# Danio rerio ppt1 – Palmitoyl-protein thioesterase 1

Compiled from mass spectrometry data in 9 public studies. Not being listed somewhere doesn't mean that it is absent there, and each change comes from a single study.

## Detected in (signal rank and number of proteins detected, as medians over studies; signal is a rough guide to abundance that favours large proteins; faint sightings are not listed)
- gastrointestinal tract [#340 of 1700 (1 study)]
- atrium [#900 of 5300 (1 study)]
- ventricle [#1200 of 5000 (1 study)]
- liver [#1800 of 5200 (1 study)]
- endothelial cells [#1200 of 2000 (1 study)]
- eye [#1500 of 2700 (1 study)]
- PAC2 cells [#2500 of 6400 (1 study)]
- sperm [#2400 of 4700 (1 study)]
- larval trunk [#2800 of 5700 (1 study)]

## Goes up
- whole eyes of adult zebrafish; bbs1 knockout vs wild type: 2.4-fold (n=4)
- zebrafish PAC2 embryonic cell line cultured cells; day 14 (stationary phase) vs day 8 (exponential phase): 1.7-fold (n=4)
- zebrafish PAC2 embryonic cell line cultured cells; day 28 (late stationary phase) vs day 4 (early exponential phase): 3.1-fold (n=3)
- zebrafish PAC2 embryonic cell line cultured cells; day 18 (early stationary phase) vs day 7 (mid-exponential phase): 2.8-fold (n=3)

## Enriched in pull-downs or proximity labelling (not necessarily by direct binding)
- BONCAT (DBCO-agarose click) pull-downs from whole zebrafish larvae; AHA-labeled (4 mM, 48 h) vs unlabeled control: 18-fold (n=3)